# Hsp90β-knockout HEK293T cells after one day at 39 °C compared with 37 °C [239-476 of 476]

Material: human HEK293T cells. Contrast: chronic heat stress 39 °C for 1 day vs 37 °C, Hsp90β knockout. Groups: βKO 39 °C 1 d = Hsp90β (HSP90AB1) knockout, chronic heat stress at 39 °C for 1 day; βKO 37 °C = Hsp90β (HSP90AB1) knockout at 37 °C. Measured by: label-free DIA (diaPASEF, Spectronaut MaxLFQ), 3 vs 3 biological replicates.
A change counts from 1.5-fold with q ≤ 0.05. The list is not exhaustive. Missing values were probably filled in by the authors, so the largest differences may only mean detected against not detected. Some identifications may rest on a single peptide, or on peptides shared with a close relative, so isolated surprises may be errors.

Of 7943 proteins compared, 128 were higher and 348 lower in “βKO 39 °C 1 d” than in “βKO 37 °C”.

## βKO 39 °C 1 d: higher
Prolyl 4-hydroxylase subunit alpha-2 (P4HA2): 1.5×, 3/3 agree; Cytoskeleton-associated protein 2-like (CKAP2L): 1.5×, 3/3 agree; Centromere protein W (CENPW): 1.5×, 3/3 agree; Putative hydrolase DDAH2 (DDAH2): 1.5×, 3/3 agree; CUE domain-containing protein 2 (CUEDC2): 1.5×, 3/3 agree; Centriolar coiled-coil protein of 110 kDa (CCP110): 1.5×, 3/3 agree; Protein LZIC (LZIC): 1.5×, 3/3 agree; Xaa-Pro aminopeptidase 3 (XPNPEP3): 1.5×, 3/3 agree; Thioredoxin reductase-like selenoprotein T (SELENOT): 1.5×, 3/3 agree.

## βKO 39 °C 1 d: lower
rRNA methyltransferase 1, mitochondrial (MRM1): 1.9×, 3/3 agree; Ankyrin repeat domain-containing protein 49 (ANKRD49): 1.9×, 3/3 agree; Putative lipid scramblase CLPTM1 (CLPTM1): 1.9×, 3/3 agree; Serine/threonine-protein kinase RIO2 (RIOK2): 1.9×, 3/3 agree; Ribosome biogenesis protein NOP53 (NOP53): 1.9×, 3/3 agree; Asparagine synthetase [glutamine-hydrolyzing] (ASNS): 1.9×, 3/3 agree; F-box only protein 9 (FBXO9): 1.9×, 3/3 agree; Protein ARV1 (ARV1): 1.9×, 3/3 agree; mRNA-capping enzyme (RNGTT): 1.9×, 3/3 agree; FIGNL1-interacting regulator of recombination and mitosis (FIRRM): 1.9×, 3/3 agree; Pseudouridylate synthase TRUB2, mitochondrial (TRUB2): 1.9×, 3/3 agree; Cytochrome c oxidase assembly factor 5 (COA5): 1.8×, 3/3 agree; FMR1-interacting protein NUFIP1 (NUFIP1): 1.8×, 3/3 agree; ATP-dependent RNA helicase DHX30 (DHX30): 1.8×, 3/3 agree; Glutaredoxin-2, mitochondrial (GLRX2): 1.8×, 3/3 agree; TATA box-binding protein-associated factor RNA polymerase I subunit C (TAF1C): 1.8×, 3/3 agree; 2-oxoglutarate and iron-dependent oxygenase JMJD4 (JMJD4): 1.8×, 3/3 agree; Protein LRATD2 (LRATD2): 1.8×, 3/3 agree; Ras-associating and dilute domain-containing protein (RADIL): 1.8×, 3/3 agree; Ubiquitin-conjugating enzyme E2 R1 (CDC34): 1.8×, 3/3 agree; Obscurin-like protein 1 (OBSL1): 1.8×, 3/3 agree; cGMP-inhibited 3',5'-cyclic phosphodiesterase 3B (PDE3B): 1.8×, 3/3 agree.
Eukaryotic translation initiation factor 4E-binding protein 1 (EIF4EBP1): 1.8×, 3/3 agree; S-phase kinase-associated protein 2 (SKP2): 1.8×, 3/3 agree; E3 ubiquitin-protein ligase UHRF1 (UHRF1): 1.8×, 3/3 agree; Zinc finger protein 431 (ZNF431): 1.8×, 3/3 agree; Kinesin-like protein KIF15 (KIF15): 1.8×, 3/3 agree; Disks large homolog 5 (DLG5): 1.8×, 3/3 agree; Solute carrier family 25 member 32 (SLC25A32): 1.8×, 3/3 agree; Neuroepithelial cell-transforming gene 1 protein (NET1): 1.8×, 3/3 agree; Stonin-2 (STON2): 1.8×, 3/3 agree; TBC1 domain family member 31 (TBC1D31): 1.8×, 3/3 agree; Mitochondrial tRNA methylthiotransferase CDK5RAP1 (CDK5RAP1): 1.8×, 3/3 agree; Leukocyte receptor cluster member 9 (LENG9): 1.8×, 3/3 agree; Cdc42 effector protein 2 (CDC42EP2): 1.8×, 3/3 agree; Separin (ESPL1): 1.8×, 3/3 agree; Uridine-cytidine kinase 2 (UCK2): 1.8×, 3/3 agree; Protein ecdysoneless homolog (ECD): 1.8×, 3/3 agree; Coiled-coil domain-containing protein 138 (CCDC138): 1.8×, 3/3 agree; taurus) similar to alpha-2-macroglobulin isoform 1 (ENSEMBL:ENSBTAP00000024146): 1.8×, 3/3 agree; Nardilysin (NRDC): 1.8×, 3/3 agree; Autophagy-related protein 2 homolog A (ATG2A): 1.8×, 3/3 agree; Atypical kinase COQ8B, mitochondrial (COQ8B): 1.8×, 3/3 agree; Ribonuclease P protein subunit p25-like protein (RPP25L): 1.8×, 3/3 agree.
G protein-coupled receptor kinase 6 (GRK6): 1.8×, 3/3 agree; Lanosterol 14-alpha demethylase (CYP51A1): 1.8×, 3/3 agree; Rho GTPase-activating protein 8 (ARHGAP8): 1.7×, 3/3 agree; Melanoma-associated antigen D1 (MAGED1): 1.7×, 3/3 agree; Integrator complex assembly factor WDR73 (WDR73): 1.7×, 3/3 agree; Gap junction alpha-1 protein (GJA1): 1.7×, 3/3 agree; E3 ubiquitin-protein ligase TRAF7 (TRAF7): 1.7×, 3/3 agree; UBA-like domain-containing protein 1 (UBALD1): 1.7×, 3/3 agree; Bromodomain adjacent to zinc finger domain protein 1A (BAZ1A): 1.7×, 3/3 agree; PWWP domain-containing DNA repair factor 3A (PWWP3A): 1.7×, 3/3 agree; tRNA-dihydrouridine(20) synthase [NAD(P)+]-like (DUS2): 1.7×, 3/3 agree; Zinc finger MYM-type protein 3 (ZMYM3): 1.7×, 3/3 agree; Polycomb group RING finger protein 2 (PCGF2): 1.7×, 3/3 agree; Serine/threonine-protein kinase VRK1 (VRK1): 1.7×, 3/3 agree; Glycerol-3-phosphate acyltransferase 1, mitochondrial (GPAM): 1.7×, 3/3 agree; Mitochondrial ribosome and complex I assembly factor AltMIEF1 (MIEF1): 1.7×, 3/3 agree; Ribosome biogenesis protein SLX9 homolog (SLX9): 1.7×, 3/3 agree; ATR-interacting protein (ATRIP): 1.7×, 3/3 agree; Guanine nucleotide-binding protein subunit gamma (DNAJC25-GNG10): 1.7×, 3/3 agree; Protein tyrosine phosphatase type IVA 1 (PTP4A1): 1.7×, 3/3 agree; Ribosome biogenesis protein NSA2 homolog (NSA2): 1.7×, 3/3 agree; Squalene synthase (FDFT1): 1.7×, 3/3 agree.
AP-5 complex subunit beta-1 (AP5B1): 1.7×, 3/3 agree; Transport and Golgi organization protein 6 homolog (TANGO6): 1.7×, 3/3 agree; Zinc finger CCHC domain-containing protein 12 (ZCCHC12): 1.7×, 3/3 agree; Acetoacetyl-CoA synthetase (AACS): 1.7×, 3/3 agree; Tetraspanin-13 (TSPAN13): 1.7×, 3/3 agree; Stearoyl-CoA desaturase (SCD): 1.7×, 3/3 agree; Serine/threonine-protein kinase ATR (ATR): 1.7×, 3/3 agree; Probable ribosome biogenesis protein RLP24 (RSL24D1): 1.7×, 3/3 agree; Dimethyladenosine transferase 2, mitochondrial (TFB2M): 1.7×, 3/3 agree; tRNA (cytidine(32)/guanosine(34)-2'-O)-methyltransferase (FTSJ1): 1.7×, 3/3 agree; Zinc finger protein 639 (ZNF639): 1.7×, 3/3 agree; Equilibrative nucleoside transporter 1 (SLC29A1): 1.7×, 3/3 agree; Succinate dehydrogenase assembly factor 2, mitochondrial (SDHAF2): 1.7×, 3/3 agree; Na(+)/H(+) exchange regulatory cofactor NHE-RF2 (NHERF2): 1.7×, 3/3 agree; Cobalamin trafficking protein CblD (MMADHC): 1.7×, 3/3 agree; G-rich sequence factor 1 (GRSF1): 1.7×, 3/3 agree; Pseudouridylate synthase TRUB1 (TRUB1): 1.7×, 3/3 agree; Ubiquitin-related modifier 1 (URM1): 1.7×, 3/3 agree; Protein angel homolog 1 (ANGEL1): 1.7×, 3/3 agree; Constitutive coactivator of peroxisome proliferator-activated receptor gamma (FAM120B): 1.7×, 3/3 agree; Guanine nucleotide-binding protein-like 3-like protein (GNL3L): 1.7×, 3/3 agree; Interferon-related developmental regulator 2 (IFRD2): 1.7×, 3/3 agree.
28S rRNA (cytosine-C(5))-methyltransferase (NSUN5): 1.7×, 3/3 agree; Mitochondrial import inner membrane translocase subunit Tim8 B (TIMM8B): 1.7×, 3/3 agree; Nucleic acid dioxygenase ALKBH1 (ALKBH1): 1.7×, 3/3 agree; Podocalyxin-like protein 2 (PODXL2): 1.7×, 3/3 agree; Alanine aminotransferase 2 (GPT2): 1.7×, 3/3 agree; Vacuolar ATPase assembly protein VMA12 (VMA12): 1.6×, 3/3 agree; DNA repair protein XRCC3 (XRCC3): 1.6×, 3/3 agree; FAST kinase domain-containing protein 5, mitochondrial (FASTKD5): 1.6×, 3/3 agree; WD repeat-containing protein 74 (WDR74): 1.6×, 3/3 agree; Zinc finger protein 444 (ZNF444): 1.6×, 3/3 agree; Agrin (AGRN): 1.6×, 3/3 agree; Signal peptidase complex catalytic subunit SEC11C (SEC11C): 1.6×, 3/3 agree; Protein HGH1 homolog (HGH1): 1.6×, 3/3 agree; ATP-binding cassette sub-family F member 3 (ABCF3): 1.6×, 3/3 agree; Large ribosomal subunit protein mL50 (MRPL50): 1.6×, 3/3 agree; Guanine nucleotide-binding protein-like 3 (GNL3): 1.6×, 3/3 agree; Clustered mitochondria protein homolog (CLUH): 1.6×, 3/3 agree; Very long chain fatty acid elongase 4 (ELOVL4): 1.6×, 3/3 agree; Spindle and kinetochore-associated protein 3 (SKA3): 1.6×, 3/3 agree; Flap endonuclease GEN homolog 1 (GEN1): 1.6×, 3/3 agree; ATP-dependent DNA helicase Q4 (RECQL4): 1.6×, 3/3 agree; G patch domain-containing protein 4 (GPATCH4): 1.6×, 3/3 agree.
1-phosphatidylinositol 4,5-bisphosphate phosphodiesterase delta-3 (PLCD3): 1.6×, 3/3 agree; Kinetochore protein Spc24 (SPC24): 1.6×, 3/3 agree; Axin-1 (AXIN1): 1.6×, 3/3 agree; SH2 domain-containing protein 4A (SH2D4A): 1.6×, 3/3 agree; Cellular tumor antigen p53 (TP53): 1.6×, 3/3 agree; Prefoldin subunit 5 (PFDN5): 1.6×, 3/3 agree; Protein FAM3A (FAM3A): 1.6×, 3/3 agree; PAP associated domain containing 5 (TENT4B): 1.6×, 3/3 agree; SET domain-containing protein 4 (SETD4): 1.6×, 3/3 agree; Influenza virus NS1A-binding protein (IVNS1ABP): 1.6×, 3/3 agree; Tissue-type plasminogen activator (PLAT): 1.6×, 3/3 agree; AP-1 complex subunit gamma-like 2 (AP1G2): 1.6×, 3/3 agree; La-related protein 1B (LARP1B): 1.6×, 3/3 agree; Methionine synthase reductase (MTRR): 1.6×, 3/3 agree; Reactive oxygen species modulator 1 (ROMO1): 1.6×, 3/3 agree; Zinc finger HIT domain-containing protein 3 (ZNHIT3): 1.6×, 3/3 agree; Eukaryotic translation initiation factor 4 gamma 3 (EIF4G3): 1.6×, 3/3 agree; 5-taurinomethyluridine-[tRNA] synthase subunit MTO1, mitochondrial (MTO1): 1.6×, 3/3 agree; tRNA-dihydrouridine(47) synthase [NAD(P)(+)]-like (DUS3L): 1.6×, 3/3 agree; Filamin-binding LIM protein 1 (FBLIM1): 1.6×, 3/3 agree; BTB/POZ domain-containing protein KCTD3 (KCTD3): 1.6×, 3/3 agree; Cdc42 effector protein 1 (CDC42EP1): 1.6×, 3/3 agree.
Solute carrier family 25 member 33 (SLC25A33): 1.6×, 3/3 agree; GH3 domain-containing protein (GHDC): 1.6×, 3/3 agree; Beta-1,4-galactosyltransferase 3 (B4GALT3): 1.6×, 3/3 agree; Serine/threonine-protein kinase Chk1 (CHEK1): 1.6×, 3/3 agree; Cytoplasmic dynein 2 intermediate chain 2 (DYNC2I2): 1.6×, 3/3 agree; Methionine synthase (MTR): 1.6×, 3/3 agree; UPF0488 protein C8orf33 (C8orf33): 1.6×, 3/3 agree; Bifunctional methylenetetrahydrofolate dehydrogenase/cyclohydrolase, mitochondrial (MTHFD2): 1.6×, 3/3 agree; Transcription factor E2F4 (E2F4): 1.6×, 3/3 agree; DNA polymerase epsilon subunit 2 (POLE2): 1.6×, 3/3 agree; Mitochondrial import inner membrane translocase subunit Tim17-B (TIMM17B): 1.6×, 3/3 agree; Telomere length regulation protein TEL2 homolog (TELO2): 1.6×, 3/3 agree; Mitochondrial Rho GTPase 2 (RHOT2): 1.6×, 3/3 agree; Alanyl-tRNA editing protein Aarsd1 (AARSD1): 1.6×, 3/3 agree; 40S small subunit processome assembly factor 1 (FSAF1): 1.6×, 3/3 agree; Large ribosomal subunit protein uL3m (MRPL3): 1.6×, 3/3 agree; E3 ubiquitin-protein ligase TM129 (TMEM129): 1.6×, 3/3 agree; Dual specificity protein phosphatase 9 (DUSP9): 1.6×, 3/3 agree; Small ribosomal subunit protein uS7m (MRPS7): 1.6×, 3/3 agree; DNA polymerase epsilon catalytic subunit A (POLE): 1.6×, 3/3 agree; Large ribosomal subunit protein mL43 (MRPL43): 1.6×, 3/3 agree; 2-hydroxyacylsphingosine 1-beta-galactosyltransferase (UGT8): 1.6×, 3/3 agree.
DNA-directed RNA polymerase, mitochondrial (POLRMT): 1.6×, 3/3 agree; Elongation factor G, mitochondrial (GFM1): 1.6×, 3/3 agree; Transferrin receptor protein 1 (TFRC): 1.6×, 3/3 agree; Rho guanine nucleotide exchange factor 10 (ARHGEF10): 1.6×, 3/3 agree; Dehydrodolichyl diphosphate synthase complex subunit NUS1 (NUS1): 1.6×, 3/3 agree; Kinetochore protein Spc25 (SPC25): 1.6×, 3/3 agree; Cullin-7 (CUL7): 1.6×, 3/3 agree; CDKN2AIP N-terminal-like protein (CDKN2AIPNL): 1.6×, 3/3 agree; Mitochondrial assembly of ribosomal large subunit protein 1 (MALSU1): 1.6×, 3/3 agree; Pseudouridylate synthase PUS7L (PUS7L): 1.6×, 3/3 agree; FAST kinase domain-containing protein 4 (TBRG4): 1.6×, 3/3 agree; Dolichol-phosphate mannosyltransferase subunit 3 (DPM3): 1.6×, 3/3 agree; Phosphatidylserine decarboxylase proenzyme, mitochondrial (PISD): 1.6×, 3/3 agree; Programmed cell death protein 2-like (PDCD2L): 1.6×, 3/3 agree; Collectin-12 (COLEC12): 1.6×, 3/3 agree; DNA polymerase epsilon subunit 4 (POLE4): 1.6×, 3/3 agree; ATP-dependent RNA helicase DDX51 (DDX51): 1.6×, 3/3 agree; Nucleolar GTP-binding protein 2 (GNL2): 1.6×, 3/3 agree; E3 ubiquitin-protein ligase RNF10 (RNF10): 1.5×, 3/3 agree; Proline-rich transmembrane protein 4 (PRRT4): 1.5×, 3/3 agree; Ubiquitin-conjugating enzyme E2 C (UBE2C): 1.5×, 3/3 agree; Cold shock domain-containing protein E1 (CSDE1): 1.5×, 3/3 agree.
Zinc-regulated GTPase metalloprotein activator 1B (ZNG1B): 1.5×, 3/3 agree; Prefoldin subunit 4 (PFDN4): 1.5×, 3/3 agree; N-lysine methyltransferase KMT5A (KMT5A): 1.5×, 3/3 agree; Fanconi anemia group D2 protein (FANCD2): 1.5×, 3/3 agree; Cell division cycle 7-related protein kinase (CDC7): 1.5×, 3/3 agree; Replication termination factor 2 (RTF2): 1.5×, 3/3 agree; M-phase inducer phosphatase 3 (CDC25C): 1.5×, 3/3 agree; Thioredoxin domain-containing protein 15 (TXNDC15): 1.5×, 3/3 agree; FAST kinase domain-containing protein 1, mitochondrial (FASTKD1): 1.5×, 3/3 agree; Peptidyl-prolyl cis-trans isomerase FKBP10 (FKBP10): 1.5×, 3/3 agree; Reduced folate transporter (SLC19A1): 1.5×, 3/3 agree; Unhealthy ribosome biogenesis protein 2 homolog (URB2): 1.5×, 3/3 agree; Large ribosomal subunit protein uL24m (MRPL24): 1.5×, 3/3 agree; SIN3-HDAC complex-associated factor (SINHCAF): 1.5×, 3/3 agree; Pleckstrin homology domain-containing family G member 3 (PLEKHG3): 1.5×, 3/3 agree; Anaphase-promoting complex subunit 2 (ANAPC2): 1.5×, 3/3 agree; All trans-polyprenyl-diphosphate synthase PDSS1 (PDSS1): 1.5×, 3/3 agree; Small ribosomal subunit protein bS16m (MRPS16): 1.5×, 3/3 agree; Cytochrome c oxidase assembly protein COX19 (COX19): 1.5×, 3/3 agree; Small ribosomal subunit protein mS29 (DAP3): 1.5×, 3/3 agree; Sorting nexin-3 (SNX3): 1.5×, 3/3 agree; tRNA (uracil-5-)-methyltransferase homolog B (TRMT2B): 1.5×, 3/3 agree.
Sulfiredoxin-1 (SRXN1): 1.5×, 3/3 agree; TRPM8 channel-associated factor 1 (TCAF1): 1.5×, 3/3 agree; Nucleolar pre-ribosomal-associated protein 1 (URB1): 1.5×, 3/3 agree; Serine/threonine-protein kinase RIO1 (RIOK1): 1.5×, 3/3 agree; Cytochrome c oxidase subunit 7A2-like, mitochondrial (COX7A2L): 1.5×, 3/3 agree; Syntaxin-binding protein 4 (STXBP4): 1.5×, 3/3 agree; Natural cytotoxicity triggering receptor 3 ligand 1 (NCR3LG1): 1.5×, 3/3 agree; Protein SCO2 homolog, mitochondrial (SCO2): 1.5×, 3/3 agree; Mevalonate kinase (MVK): 1.5×, 3/3 agree; Nuclear factor 1 X-type (NFIX): 1.5×, 3/3 agree; TraB domain-containing protein (TRABD): 1.5×, 3/3 agree; 3'-5' exoribonuclease 1 (ERI1): 1.5×, 3/3 agree; TNF receptor-associated factor 6 (TRAF6): 1.5×, 3/3 agree; CD320 antigen (CD320): 1.5×, 3/3 agree; Very long chain fatty acid elongase 5 (ELOVL5): 1.5×, 3/3 agree; ATP-dependent clpX-like chaperone, mitochondrial (CLPX): 1.5×, 3/3 agree; TBC1 domain family member 8B (TBC1D8B): 1.5×, 3/3 agree; Histone chaperone ASF1B (ASF1B): 1.5×, 3/3 agree; Mitochondrial import inner membrane translocase subunit Tim23 (TIMM23): 1.5×, 3/3 agree; Alpha-ketoglutarate-dependent dioxygenase alkB homolog 3 (ALKBH3): 1.5×, 3/3 agree; Small ribosomal subunit protein mS40 (MRPS18B): 1.5×, 3/3 agree; D-aminoacyl-tRNA deacylase 2 (DTD2): 1.5×, 3/3 agree.
Protein FAM8A1 (FAM8A1): 1.5×, 3/3 agree; Ankyrin repeat and SOCS box protein 6 (ASB6): 1.5×, 3/3 agree; DNA repair protein RAD51 homolog 3 (RAD51C): 1.5×, 3/3 agree; Afadin- and alpha-actinin-binding protein (SSX2IP): 1.5×, 3/3 agree; Putative GTP-binding protein 6 (GTPBP6): 1.5×, 3/3 agree; Neurochondrin (NCDN): 1.5×, 3/3 agree; Fanconi anemia group I protein (FANCI): 1.5×, 3/3 agree; ATP5MF-PTCD1 readthrough (ATP5MF-PTCD1): 1.5×, 3/3 agree; Zinc finger protein 593 (ZNF593): 1.5×, 3/3 agree.